# EIF4B (Eukaryotic translation initiation factor 4B), Macaca mulatta

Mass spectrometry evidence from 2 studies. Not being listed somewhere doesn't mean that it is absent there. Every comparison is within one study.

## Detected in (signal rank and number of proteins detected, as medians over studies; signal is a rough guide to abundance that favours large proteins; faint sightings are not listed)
primary visual cortex  rank 740 of 1200 (1 study)
entorhinal cortex  rank 780 of 1300 (1 study)

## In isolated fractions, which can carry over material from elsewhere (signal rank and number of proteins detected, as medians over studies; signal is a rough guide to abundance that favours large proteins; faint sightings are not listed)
prefrontal cortex, heat-stable fraction  rank 59 of 1200 (1 study)